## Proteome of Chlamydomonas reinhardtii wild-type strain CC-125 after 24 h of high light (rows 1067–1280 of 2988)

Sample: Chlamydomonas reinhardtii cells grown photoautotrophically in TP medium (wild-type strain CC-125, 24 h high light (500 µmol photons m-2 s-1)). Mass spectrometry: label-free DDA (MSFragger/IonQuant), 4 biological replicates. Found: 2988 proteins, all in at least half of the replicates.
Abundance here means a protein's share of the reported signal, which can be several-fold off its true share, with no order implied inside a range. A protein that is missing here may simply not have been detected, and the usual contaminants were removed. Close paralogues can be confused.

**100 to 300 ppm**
- ACLB1, ATP citrate lyase, subunit B___(1 of 2) 2.3.3.8 - ATP citrate synthase / Citric cleavage enzyme
- AOF7, Flavin-containing amine oxidase___(1 of 1) PTHR10742:SF287 - PROTEIN GLF-1
- CEP2, Cysteine endopeptidase___(1 of 2) 3.4.22.14 - Actinidain / Actinidin
- CGL71, conserved TPR repeat protein related to YCF37___(1 of 7) 2.4.1.255 - Protein O-GlcNAc transferase / OGTase
- CHLRE_01g001750v5, peptidylprolyl isomerase
- CHLRE_01g028600v5, Short-chain dehydrogenase/reductase___(1 of 8) 1.1.1.1 - Alcohol dehydrogenase / Aldehyde reductase
- CHLRE_01g035350v5, (1 of 1) K07512 - mitochondrial trans-2-enoyl-CoA reductase (MECR, NRBF1)
- CHLRE_02g092400v5, (1 of 1) PTHR10693 - RAS GTPASE-ACTIVATING PROTEIN-BINDING PROTEIN
- CHLRE_02g095146v5, unknown protein//
- CHLRE_02g105650v5, unknown protein//
- CHLRE_03g145967v5, (1 of 1) PTHR11586:SF1 - NUCLEIC ACID-BINDING, OB-FOLD-LIKE PROTEIN
- CHLRE_03g164300v5, unknown protein//
- CHLRE_03g164700v5, unknown protein//
- CHLRE_03g177350v5, (1 of 4) PF11891 - Domain of unknown function (DUF3411) (DUF3411)
- CHLRE_03g206450v5, unknown protein//
- CHLRE_04g214503v5, (1 of 1) K02951 - small subunit ribosomal protein S12e (RP-S12e, RPS12)
- CHLRE_05g234652v5, (1 of 2) PTHR13748//PTHR13748:SF44 - COBW-RELATED // SUBFAMILY NOT NAMED
- CHLRE_06g303300v5, Peptidyl-prolyl cis-trans isomerase CYP38-like PsbQ-like domain-containing protein
- CHLRE_06g306550v5, (1 of 1) K01166 - ribonuclease T2
- CHLRE_07g356600v5, (1 of 1) PTHR13096 - MINA53 MYC INDUCED NUCLEAR ANTIGEN
- CHLRE_09g394550v5, ribose-phosphate diphosphokinase
- CHLRE_09g400050v5, unknown protein//
- CHLRE_09g401515v5, unknown protein//
- CHLRE_10g452350v5, unknown protein//
- CHLRE_12g483650v5, (1 of 3) PTHR11584//PTHR11584:SF316 - SERINE/THREONINE PROTEIN KINASE // SERINE/THREONINE-PROTEIN KINASE STN7, CHLOROPLASTIC
- CHLRE_12g508150v5, SNF2-related DNA/RNA helicase___(1 of 1) PTHR10799:SF691 - MYB DOMAIN-CONTAINING PROTEIN-RELATED
- CHLRE_12g508500v5, (1 of 2) 3.4.17.4 - Gly-Xaa carboxypeptidase / Glycine carboxypeptidase
- CHLRE_12g554350v5, unknown protein//
- CHLRE_12g556600v5, NADP-dependent glyceraldehyde-3-phosphate dehydrogenase
- CHLRE_12g560300v5, (1 of 1) PTHR24012:SF318 - RNA-BINDING (RRM/RBD/RNP MOTIFS) FAMILY PROTEIN
- CHLRE_13g576760v5, (1 of 6) PTHR14154//PTHR14154:SF5 - UPF0041 BRAIN PROTEIN 44-RELATED // EARLY LIGHT-INDUCED PROTEIN 1, CHLOROPLASTIC-RELATED
- CHLRE_13g602450v5, unknown protein//
- CHLRE_14g612800v5, unknown protein//
- CHLRE_16g683081v5, (1 of 3) K09858 - SEC-C motif domain protein (K09858)
- CHLRE_17g698450v5, Uncharacterized protein
- CHLRE_17g722750v5, unknown protein//
- CHLRE_17g730250v5, Proteasome-interacting thioredoxin___(1 of 1) PTHR12175//PTHR12175:SF2 - AD039 HT014 THIOREDOXIN FAMILY TRP26 // SUBFAMILY NOT NAMED
- CHLRE_17g737050v5, (1 of 1) PTHR22957//PTHR22957:SF287 - TBC1 DOMAIN FAMILY MEMBER GTPASE-ACTIVATING PROTEIN // SUBFAMILY NOT NAMED
- CHLRE_18g749497v5, (1 of 1) K01945 - phosphoribosylamine--glycine ligase (purD)
- CLC1, Clathrin light chain___(1 of 1) PTHR10639 - CLATHRIN LIGHT CHAIN
- CLPR6, inactive subunit of chloroplast ClpP complex___(1 of 3) PTHR10381//PTHR10381:SF24 - ATP-DEPENDENT CLP PROTEASE PROTEOLYTIC SUBUNIT // SUBFAMILY NOT NAMED
- CPLD44, conserved expressed thylakoid lumenal protein-like___(1 of 3) PF13599
- CPLD49, saccharopine dehydrogenase-like protein___(1 of 2) PF03435 - Saccharopine dehydrogenase NADP binding domain (Sacchrp_dh_NADP)
- DHC13, Outer Arm Dynein Heavy Chain alpha___(1 of 2) PTHR10676//PTHR10676:SF36 - DYNEIN HEAVY CHAIN FAMILY PROTEIN // SUBFAMILY NOT NAMED
- DHQS, 3-dehydroquinate synthase___(1 of 1) 4.2.3.4 - 3-dehydroquinate synthase / Dehydroquinate synthase
- EFG5, U5 small nuclear ribonucleoprotein protein___(1 of 1) K12852 - 116 kDa U5 small nuclear ribonucleoprotein component (EFTUD2)
- EFG8, Translation elongation factor Tu family protein___(1 of 1) K02358 - elongation factor Tu (tuf, TUFM)
- FAP, Fatty acid photodecarboxylase, chloroplastic
- FAP191, Flagellar Associated Protein191___(1 of 4) K03809 - NAD(P)H dehydrogenase (quinone) (wrbA)
- FAP214, Flagellar Associated Protein 214___(1 of 4) 3.1.1.4 - Phospholipase A(2) / Phospholipase A2
- FKB20, peptidyl-prolyl cis-trans isomerase, FKBP-type___(1 of 1) PTHR10516:SF178 - PEPTIDYL-PROLYL CIS-TRANS ISOMERASE FKBP20-2, CHLOROPLASTIC
- FLU, FLU protein, chloroplast precursor___(1 of 1) PTHR10098//PTHR10098:SF123 - RAPSYN-RELATED // SUBFAMILY NOT NAMED
- GLC2A, Glucosidase IIa___(1 of 1) 3.2.1.84 - Glucan 1,3-alpha-glucosidase / Exo-1,3-alpha-glucanase
- GPX5, Glutathione peroxidase-like peroxiredoxin GPX5
- GWD1, R1 Protein, alpha-glucan water dikinase___(1 of 1) K08244 - alpha-glucan, water dikinase (E2.7.9.4)
- HEMA1, Glutamyl-tRNA reductase___(1 of 1) 1.2.1.70 - Glutamyl-tRNA reductase
- IPB1, Importin beta___(1 of 1) K14293 - importin subunit beta-1 (KPNB1)
- ISG2, Hydroxyproline-rich cell wall protein___(1 of 5) PTHR16631:SF9 - GLUCAN 1,3-BETA-GLUCOSIDASE
- LAL1, La protein___(1 of 1) K11090 - lupus La protein (LA, SSB)
- LCI20, Putative 2-oxoglutarate/malate translocator___(1 of 1) K03319 - divalent anion:Na+ symporter, DASS family (TC.DASS)
- LPA1, Photosystem-II repair protein___(1 of 1) PF11998//PF13414 - Protein of unknown function (DUF3493) (DUF3493) // TPR repeat (TPR_11)
- MDY2, NAD-dependent malate dehydrogenase___(1 of 1) PTHR11540:SF27 - MALATE DEHYDROGENASE, GLYOXYSOMAL-RELATED
- NSG11, Cofilin/tropomyosin-type actin-binding protein___(1 of 1) K05765 - cofilin (CFL)
- NUO21, NADH:ubiquinone oxidoreductase 13 kDa subunit___(1 of 1) PF10785 - NADH-ubiquinone oxidoreductase complex I, 21 kDa subunit (NADH-u_ox-rdase)
- PDE19, 3',5'-cyclic-nucleotide phosphodiesterase___(1 of 15) 3.1.4.53 - 3',5'-cyclic-AMP phosphodiesterase / cAMP-specific phosphodiesterase
- PRP19, Spliceosome Component, nuclear pre-mRNA splicing factor___(1 of 1) K10599 - pre-mRNA-processing factor 19 (PRPF19, PRP19)
- PRPL33, Chloroplast ribosomal protein L33___(1 of 1) PTHR15238//PTHR15238:SF3 - FAMILY NOT NAMED // 50S RIBOSOMAL PROTEIN L33, CHLOROPLASTIC
- PRX6, Peroxiredoxin Q___(1 of 2) K03564 - peroxiredoxin Q/BCP (BCP, PRXQ, DOT5)
- PYK2, Pyruvate kinase___(1 of 3) PTHR11817:SF4 - PYRUVATE KINASE
- RFK2, Riboflavin kinase___(1 of 1) PTHR22749//PTHR22749:SF2 - RIBOFLAVIN KINASE/FMN ADENYLYLTRANSFERASE // RIBOFLAVIN KINASE
- RIB72, Protofilament ribbon protein of flagellar microtubules___(1 of 2) PTHR12086:SF9 - EF-HAND DOMAIN-CONTAINING PROTEIN 1
- RPN8, 26S proteasome regulatory subunit___(1 of 1) K03038 - 26S proteasome regulatory subunit N8 (PSMD7, RPN8)
- RPT4, 26S proteasome regulatory subunit___(1 of 1) K03064 - 26S proteasome regulatory subunit T4 (PSMC6, RPT4)
- SPD1, Spermidine synthase___(1 of 1) K00797 - spermidine synthase (speE, SRM)
- TAB2, conserved chloroplast PsaB RNA binding protein___(1 of 1) PTHR34556:SF2 - F17A17.35 PROTEIN
- TOC34, Translocase of chloroplast 34 homolog, chloroplastic
- TSA2, Alanyl-tRNA-synthetase___(1 of 1) PTHR11777:SF14 - ALANINE--TRNA LIGASE, CHLOROPLASTIC-RELATED
- TSE2, Glutamyl/glutaminyl-tRNA synthetase___(1 of 2) 6.1.1.17 - Glutamate--tRNA ligase / Glutamyl-tRNA synthetase
- TSQ1, Glutaminyl-tRNA synthetase___(1 of 1) 6.1.1.18 - Glutamine--tRNA ligase / Glutaminyl-tRNA synthetase
- ycf78, Uncharacterized membrane protein ycf78
- ZEP1, Zeaxanthin epoxidase___(1 of 1) K09838 - zeaxanthin epoxidase (ZEP, ABA1)

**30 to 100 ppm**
- AAT2, Alanine aminotransferase___(1 of 1) K00814 - alanine transaminase (GPT, ALT)
- AGO3, Argonaute-like protein___(1 of 2) K11593 - eukaryotic translation initiation factor 2C (ELF2C, AGO)
- ANS1, Anthranilate synthase, alpha subunit___(1 of 1) 2.1.1.148//4.1.3.27
- AP2A1, Alpha2-Adaptin___(1 of 1) K11824 - AP-2 complex subunit alpha (AP2A)
- ATPVA3, Vacuolar ATP synthase subunit A___(1 of 3) K02154 - V-type H+-transporting ATPase subunit a (ATPeV0A, ATP6N)
- CAM3, Calmodulin-like protein___(1 of 61) PF13499 - EF-hand domain pair (EF-hand_7)
- CGL129, Conserved in the Green Lineage___(1 of 1) PTHR33222//PTHR33222:SF4 - FAMILY NOT NAMED // PROTEIN CURVATURE THYLAKOID 1A, CHLOROPLASTIC
- CGL21, Conserved in the Green Lineage
- CGL63, Conserved in the Green Lineage
- CGLD14, Conserved in the Green Lineage and Diatoms___(1 of 1) PTHR31407//PTHR31407:SF17 - FAMILY NOT NAMED // PSBP DOMAIN-CONTAINING PROTEIN 3, CHLOROPLASTIC
- CHLRE_01g024350v5, (1 of 2) PTHR10766//PTHR10766:SF49 - TRANSMEMBRANE 9 SUPERFAMILY PROTEIN // SUBFAMILY NOT NAMED
- CHLRE_02g079450v5, unknown protein//
- CHLRE_02g080350v5, (1 of 1) K11836 - ubiquitin carboxyl-terminal hydrolase 5/13
- CHLRE_02g082877v5, (1 of 2) K01875 - seryl-tRNA synthetase (SARS, serS)
- CHLRE_02g098800v5, (1 of 1) K09586 - endoplasmic reticulum protein 29 (ERP29)
- CHLRE_02g143567v5, (1 of 1) PF08560 - Protein of unknown function (DUF1757) (DUF1757)
- CHLRE_02g147302v5, Aminotransferase class I/classII large domain-containing protein
- CHLRE_03g145727v5, tyrosine--tRNA ligase
- CHLRE_03g169900v5, unknown protein//
- CHLRE_03g177053v5, TATA-binding protein interacting (TIP20) domain-containing protein
- CHLRE_03g182450v5, Uncharacterized protein
- CHLRE_04g215600v5, (1 of 1) PTHR32183:SF6 - THIOCYANATE METHYLTRANSFERASE 1-RELATED
- CHLRE_04g216950v5, (1 of 1) 2.3.1.180 - Beta-ketoacyl-[acyl-carrier-protein] synthase III / KASIII
- CHLRE_05g243550v5, unknown protein//
- CHLRE_05g246900v5, (1 of 2) PF13473 - Cupredoxin-like domain (Cupredoxin_1)
- CHLRE_06g260100v5, UDP-galactose transporter___(1 of 2) K15276 - solute carrier family 35 (adenosine 3'-phospho 5'-phosphosulfate transporter), member B2 (SLC35B2, PAPST1)
- CHLRE_06g278097v5, putative mRNA export protein___(1 of 1) K14298 - mRNA export factor (RAE1, GLE2)
- CHLRE_06g278225v5, (1 of 1) PTHR22767//PTHR22767:SF2 - N-TERMINAL ACETLYTRANSFERASE-RELATED // NAT1
- CHLRE_06g294450v5, Aldo/keto reductase___(1 of 1) PTHR11732//PTHR11732:SF150 - ALDO/KETO REDUCTASE // SUBFAMILY NOT NAMED
- CHLRE_06g308950v5, (1 of 2) KOG1792 - Reticulon
- CHLRE_07g315700v5, peptidylprolyl isomerase
- CHLRE_07g315750v5, (1 of 1) 1.1.1.287 - D-arabinitol dehydrogenase (NADP(+)) / NADP(+)-dependent D-arabinitol dehydrogenase
- CHLRE_07g326800v5, Serine/threonine protein phosphatase 5-like, catalytic subunit___(1 of 1) PTHR11668:SF21 - SERINE/THREONINE-PROTEIN PHOSPHATASE 5
- CHLRE_07g341550v5, Similar to HSP20-like Chaperones___(1 of 1) PTHR22932 - TELOMERASE-BINDING PROTEIN P23 HSP90 CO-CHAPERONE
- CHLRE_07g347150v5, unknown protein//
- CHLRE_07g352650v5, (1 of 2) PTHR23139//PTHR23139:SF58 - RNA-BINDING PROTEIN // SUBFAMILY NOT NAMED
- CHLRE_08g359250v5, unknown protein//
- CHLRE_08g384864v5, (1 of 1) PF00018 - SH3 domain (SH3_1)
- CHLRE_09g386735v5, Acetyltransferase component of pyruvate dehydrogenase complex
- CHLRE_09g393136v5, (1 of 1) PTHR22951 - CLATHRIN ASSEMBLY PROTEIN
- CHLRE_09g394065v5, (1 of 2) K18635 - protein SPIRAL1 and related proteins (SPR1)
- CHLRE_09g416800v5, unknown protein//
- CHLRE_10g421700v5, Glycerol-3-phosphate dehydrogenase [NAD(+)]
- CHLRE_10g442700v5, Nucleoside-triphosphatase, RuvB-like protein___(1 of 1) K11338 - RuvB-like protein 2
- CHLRE_10g459400v5, unknown protein//
- CHLRE_11g467350v5, Acyl-CoA oxidase/dehydrogenase___(1 of 2) PTHR10909:SF317 - ACYL-COENZYME A OXIDASE 2, PEROXISOMAL
- CHLRE_11g479250v5, (1 of 1) K14319 - Ran GTPase-activating protein 1 (RANGAP1)
- CHLRE_12g484700v5, unknown protein//
- CHLRE_12g498450v5, (1 of 1) K11493 - regulator of chromosome condensation (RCC1)
- CHLRE_12g508850v5, Glutathione S-transferase___(1 of 1) PTHR11260//PTHR11260:SF225 - GLUTATHIONE S-TRANSFERASE, GST, SUPERFAMILY, GST DOMAIN CONTAINING // SUBFAMILY NOT NAMED
- CHLRE_12g542350v5, Universal Stress-Domain Containing Protein___(1 of 2) PTHR31964:SF26 - SUGAR UTILIZATION REGULATORY PROTEIN IMP2
- CHLRE_12g553678v5, unknown protein//
- CHLRE_12g557800v5, (1 of 1) K06875 - programmed cell death protein 5 (PDCD5, TFAR19)
- CHLRE_13g566700v5, (1 of 1) K11094 - U2 small nuclear ribonucleoprotein B'' (SNRPB2)
- CHLRE_13g589450v5, (1 of 3) PTHR10338:SF110 - VON WILLEBRAND FACTOR A DOMAIN-CONTAINING PROTEIN 5A
- CHLRE_13g603225v5, (1 of 2) K03924 - MoxR-like ATPase (moxR)
- CHLRE_14g615050v5, (1 of 1) 1.3.1.38//1.3.1.93 - Trans-2-enoyl-CoA reductase (NADPH) // Very-long-chain enoyl-CoA reductase
- CHLRE_14g615950v5, (1 of 2) K03235 - elongation factor 3 (EF3, TEF3)
- CHLRE_14g631550v5, (1 of 1) PTHR23130//PTHR23130:SF67 - FAMILY NOT NAMED // FERRIC-CHELATE REDUCTASE 1-RELATED
- CHLRE_16g653350v5, (1 of 1) 3.5.1.108 - UDP-3-O-acyl-N-acetylglucosamine deacetylase / UDP-3-O-acyl-GlcNAc deacetylase
- CHLRE_16g655150v5, (1 of 2) PTHR14136:SF11 - THYLAKOID LUMENAL 17.4 KDA PROTEIN, CHLOROPLASTIC
- CHLRE_16g665364v5, (1 of 1) K17530 - doublecortin-like kinase 3
- CHLRE_16g670300v5, Nuclear pre-mRNA splicing factor and U1 snRNP Component___(1 of 1) K13217 - pre-mRNA-processing factor 39 (PRPF39, PRP39)
- CHLRE_16g673953v5, peptidylprolyl isomerase
- CHLRE_16g683550v5, (1 of 2) 1.6.2.4 - NADPH--hemoprotein reductase / TPNH-cytochrome c reductase
- CHLRE_16g685901v5, (1 of 1) K18423 - exportin-2 (importin alpha re-exporter) (CSE1, CAS, XPO2)
- CHLRE_16g687294v5, (1 of 1) PTHR10949//PTHR10949:SF11 - LIPOYL SYNTHASE // SUBFAMILY NOT NAMED
- CHLRE_16g687350v5, Acyl-CoA oxidase/dehydrogenase___(1 of 1) PTHR10909:SF11 - ACYL-COENZYME A OXIDASE-LIKE PROTEIN
- CHLRE_17g734300v5, (1 of 2) PTHR10903:SF47 - TRANSLOCASE OF CHLOROPLAST 120, CHLOROPLASTIC-RELATED
- CLPR3, inactive subunit of chloroplast ClpP complex___(1 of 2) PTHR10381//PTHR10381:SF18 - ATP-DEPENDENT CLP PROTEASE PROTEOLYTIC SUBUNIT // SUBFAMILY NOT NAMED
- CLPR4, inactive subunit of chloroplast ClpP complex___(1 of 3) PTHR10381//PTHR10381:SF24 - ATP-DEPENDENT CLP PROTEASE PROTEOLYTIC SUBUNIT // SUBFAMILY NOT NAMED
- CLPT4, ATP-dependent Clp protease ATP-binding subunit CLPT4, chloroplastic
- CMS1
- COX3, Mitochondrial cytochrome c oxidase subunit III___(1 of 1) K02262 - cytochrome c oxidase subunit 3 (COX3)
- CRB1, C1, subunit of the circadian RNA-binding protein CHLAMY1___(1 of 1) K13210 - far upstream element-binding protein (FUBP)
- Cre09.g399030.t1.1, 4-hydroxyphenylpyruvate dioxygenase___(1 of 1) K00457 - 4-hydroxyphenylpyruvate dioxygenase (HPD, hppD)
- CSK6, Casein kinase II-related Ser/Thr kinase, alpha chain___(1 of 3) K03097 - casein kinase II subunit alpha (CSNK2A)
- DEG1, Deg protease___(1 of 3) PTHR22939:SF81 - PROTEASE DO-LIKE 1, CHLOROPLASTIC
- DII1, Flagellar inner arm dynein light chain p28___(1 of 1) K10410 - dynein light intermediate chain, axonemal (DNALI)
- FAP295, Flagellar Associated Protein 295___(1 of 2) PTHR24353:SF37 - PROTEIN KINASE DC1-RELATED
- FAP346, FAS Domain Flagellar Associated Protein 346___(1 of 10) PTHR10900 - PERIOSTIN-RELATED
- FBP1, Fructose-1,6-bisphosphatase___(1 of 1) PTHR30447//PTHR30447:SF0 - FRUCTOSE-1,6-BISPHOSPHATASE CLASS 2 // FRUCTOSE-1,6-BISPHOSPHATASE 1 CLASS 2-RELATED
- FKB16-4, peptidyl-prolyl cis-trans isomerase, FKBP-type___(1 of 1) PTHR10516:SF323 - PEPTIDYL-PROLYL CIS-TRANS ISOMERASE FKBP16-4, CHLOROPLASTIC
- FKB16-8, Peptidyl-prolyl cis-trans isomerase, FKBP-type___(1 of 14) KOG0544 - FKBP-type peptidyl-prolyl cis-trans isomerase
- FUM1, Fumarate hydratase___(1 of 1) 5.3.2.2 - Oxaloacetate tautomerase / Oxaloacetate keto--enol tautomerase
- GAT1, Glutamyl tRNA amidotransferase, subunit A___(1 of 1) 6.3.5.7 - Glutaminyl-tRNA synthase (glutamine-hydrolyzing) / Glutamyl-tRNA(Gln) amidotransferase
- GLYK1, Glycerate kinase___(1 of 1) 2.7.1.31 - Glycerate 3-kinase
- GTR22, Glycosyltransferase___(1 of 1) K12666 - oligosaccharyltransferase complex subunit alpha (ribophorin I) (OST1, RPN1)
- GTR25, Oligsaccharyl transferase STT3 subunit___(1 of 1) PTHR13872:SF23 - DOLICHYL-DIPHOSPHOOLIGOSACCHARIDE--PROTEIN GLYCOSYLTRANSFERASE SUBUNIT STT3B
- HIS5, Histidinol phosphate aminotransferase___(1 of 1) 2.6.1.9 - Histidinol-phosphate transaminase / Imidazolylacetolphosphate aminotransferase
- HIS7, Imidazole glycerol phosphate synthase___(1 of 1) K01663 - glutamine amidotransferase / cyclase (HIS7)
- HOP, HSP70-HSP90 organizing protein___(1 of 1) K09553 - stress-induced-phosphoprotein 1 (STIP1)
- HSP70G, ER-located HSP110/SSE-like protein___(1 of 1) K09486 - hypoxia up-regulated 1 (HYOU1)
- ICL2, Isocitrate lyase___(1 of 1) 4.1.3.32 - 2,3-dimethylmalate lyase / (2R,3S)-2,3-dimethylmalate pyruvate-lyase
- IDH1
- ISA3, Isoamylase, starch debranching enzyme___(1 of 1) PTHR10357:SF74 - ISOAMYLASE 3, CHLOROPLASTIC
- KAS2, 3-ketoacyl-ACP-synthase___(1 of 1) 2.3.1.179 - Beta-ketoacyl-[acyl-carrier-protein] synthase II / KASII
- LCI11A, Low-CO2-inducible membrane protein___(1 of 10) PF01062 - Bestrophin, RFP-TM, chloride channel (Bestrophin)
- MAP2, Methionine aminopeptidase___(1 of 1) PTHR10804:SF9 - METHIONINE AMINOPEPTIDASE 2
- MST1, Mastigoneme-like flagellar protein___(1 of 8) PF07699 - GCC2 and GCC3 (GCC2_GCC3)
- NDA2, thylakoid NADH dehydrogenase___(1 of 3) K17871 - NADH:ubiquinone reductase (non-electrogenic) (ndh1)
- NRX2, Nucleoredoxin___(1 of 3) K17609 - nucleoredoxin
- NUO13, NADH:ubiquinone oxidoreductase 18 kDa subunit___(1 of 1) K11352 - NADH dehydrogenase (ubiquinone) 1 alpha subcomplex subunit 12 (NDUFA12)
- NUO8, NADH:ubiquinone oxidoreductase subunit 8___(1 of 1) K03941 - NADH dehydrogenase (ubiquinone) Fe-S protein 8 (NDUFS8)
- NUOB8, NADH:ubiquinone oxidoreductase 11 kDa subunit___(1 of 1) K03946 - NADH dehydrogenase (ubiquinone) 1 alpha subcomplex subunit 2 (NDUFA2)
- NUOS6, NADH:ubiquinone oxidoreductase 16.3 kDa subunit___(1 of 1) PTHR13156 - NADH-UBIQUINONE OXIDOREDUCTASE 13 KD-A SUBUNIT
- NUP155, Nuclear pore protein___(1 of 1) K14312 - nuclear pore complex protein Nup155 (NUP155, NUP170, NUP157)
- NURF55, Nucleosome remodeling factor___(1 of 1) PTHR22850//PTHR22850:SF82 - WD40 REPEAT FAMILY // HISTONE-BINDING PROTEIN RBBP7
- OASTL3, O-acetylserine (Thiol)-lyase/cysteine synthase___(1 of 3) 2.5.1.47 - Cysteine synthase / OAS sulfhydrylase
- OTC1, Ornithine carbamoyltransferase___(1 of 1) 2.1.3.3 - Ornithine carbamoyltransferase / OTCase
- PBE1, 20S proteasome beta subunit E, type beta 5___(1 of 1) K02737 - 20S proteasome subunit beta 5 (PSMB5)
- PFH7, Prolyl 4-hydroxylase 7___(1 of 13) K00472 - prolyl 4-hydroxylase (E1.14.11.2)
- PGL2, 6-phosphogluconolactonase___(1 of 2) 3.1.1.31 - 6-phosphogluconolactonase
- PKS3, Type III polyketide synthase___(1 of 3) K15397 - 3-ketoacyl-CoA synthase (KCS)
- Ppc1, Phosphoenolpyruvate carboxylase 1
- PRPL21, Chloroplast ribosomal protein L21___(1 of 1) PTHR21349//PTHR21349:SF3 - 50S RIBOSOMAL PROTEIN L21 // SUBFAMILY NOT NAMED
- PRT1, Anthranilate phosphoribosyltransferase___(1 of 1) 2.4.2.18 - Anthranilate phosphoribosyltransferase / Phosphoribosyl-anthranilate pyrophosphorylase
- RAB23, Small Rab-related GTPase___(1 of 1) K06234 - Ras-related protein Rab-23 (RAB23)
- RAD23, UV excision repair protein___(1 of 1) K10839 - UV excision repair protein RAD23 (RAD23, HR23)
- RBCMT1, ribulose-1,5 bisphosphate carboxylase oxygenase large subunit N-methyltransferase, putative___(1 of 1) K00592
- RPPK1, Ribose-phosphate pyrophosphokinase___(1 of 1) K00948 - ribose-phosphate pyrophosphokinase (PRPS, prsA)
- RSP9, Radial Spoke Protein 9___(1 of 1) PTHR22069 - MITOCHONDRIAL RIBOSOMAL PROTEIN S18
- SHKG1, 5-enolpyruvylshikimate-3-phosphate (EPSP) synthase (EC 2.5.1.19)___(1 of 1) 2.5.1.19 - 3-phosphoshikimate 1-carboxyvinyltransferase / EPSP synthase
- SMP1, Small nuclear ribonucleoprotein SmD3___(1 of 1) K11088 - small nuclear ribonucleoprotein D3 (SNRPD3, SMD3)
- SMP9, Small nuclear ribonucleoprotein SmD1___(1 of 1) K11087 - small nuclear ribonucleoprotein D1 (SNRPD1, SMD1)
- SPP1A, Signal peptide peptidase___(1 of 1) K04773 - protease IV
- SRS10, Serine/arginine-rich pre-mRNA splicing factor___(1 of 2) K12893 - splicing factor, arginine/serine-rich 4/5/6 (SFRS4_5_6)
- STT7, Serine/threonine-protein kinase stt7, chloroplastic
- TSF1, Phenylalanyl-tRNA synthetase___(1 of 1) K01890 - phenylalanyl-tRNA synthetase beta chain (FARSB, pheT)
- TSI, isoleucyl-tRNA synthetase___(1 of 2) K01870 - isoleucyl-tRNA synthetase (IARS, ileS)
- TSM1
- USP, Wide substrate-specificity UDP-sugar pyrophosphorylase___(1 of 1) 2.7.7.64 - UTP-monosaccharide-1-phosphate uridylyltransferase / USP
- VPS26, Subunit of Retromer complex___(1 of 1) K18466 - vacuolar protein sorting-associated protein 26 (VPS26)